# Receptor expression-enhancing protein (REEP6), Sus scrofa

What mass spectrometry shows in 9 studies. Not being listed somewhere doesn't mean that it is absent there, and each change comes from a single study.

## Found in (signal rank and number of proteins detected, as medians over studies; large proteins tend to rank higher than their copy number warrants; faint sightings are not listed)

- duodenum [#400 of 3500 (1 study)]
- jejunum [#600 of 3500 (1 study)]
- sperm [#440 of 1700 (1 study)]
- jejunum [#400 of 1300 (1 study)]
- sperm [#570 of 1300 (1 study)]
- ileum [#1200 of 3300 (1 study)]
- liver [#900 of 1900 (1 study)]
- stomach pylorus [#1200 of 3000 (1 study)]
- pancreas [#1900 of 6900 (1 study)]
- pancreatic ductal organoids [#3400 of 8300 (1 study)]

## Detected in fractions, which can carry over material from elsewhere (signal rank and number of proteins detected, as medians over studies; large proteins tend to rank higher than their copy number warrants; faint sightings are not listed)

- liver, microsomes [#320 of 1800 (1 study)]
- liver, microsomes [#400 of 1600 (1 study)]

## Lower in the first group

- PEDV infection vs uninfected control, in jejunum of 7-day-old piglets: 8.8x (n=7)